CLTB (Clathrin light chain) in Macaca mulatta

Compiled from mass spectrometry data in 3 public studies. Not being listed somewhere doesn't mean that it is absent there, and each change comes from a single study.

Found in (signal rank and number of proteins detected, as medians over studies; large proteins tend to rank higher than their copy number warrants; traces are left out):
entorhinal cortex | rank 290 of 1300 (1 study)
dorsolateral prefrontal cortex | rank 320 of 1100 (1 study)
primary visual cortex | rank 390 of 1200 (1 study)

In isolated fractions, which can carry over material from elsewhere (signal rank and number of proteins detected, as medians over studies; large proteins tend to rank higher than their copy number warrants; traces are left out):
prefrontal cortex, heat-stable fraction | rank 49 of 1200 (1 study)

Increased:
gestation day 110 vs day 85, in albumin-depleted amniotic fluid from pregnant rhesus macaques: 3.3x (n=7)
gestation day 135 vs day 85, in albumin-depleted amniotic fluid from pregnant rhesus macaques: 1.6x (n=7)

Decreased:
gestation day 135 vs day 110, in albumin-depleted amniotic fluid from pregnant rhesus macaques: 1.9x (n=7)